== BT_0903 (BatE, TRP domain containing protein) in Bacteroides thetaiotaomicron ==

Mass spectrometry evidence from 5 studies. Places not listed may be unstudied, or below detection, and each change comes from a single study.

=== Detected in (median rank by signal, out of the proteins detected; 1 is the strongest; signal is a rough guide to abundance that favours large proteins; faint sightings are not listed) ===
cultured cells; #770 of 1900 (4 studies, 630 to 950)
cultured cells (Bacteroides thetaiotaomicron with Agathobacter rectalis); #1100 of 2000 (1 study)

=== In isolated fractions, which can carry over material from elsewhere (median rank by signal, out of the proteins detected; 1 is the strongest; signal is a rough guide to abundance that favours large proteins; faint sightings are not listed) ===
cultured cells, membranes; #300 of 3200 (1 study)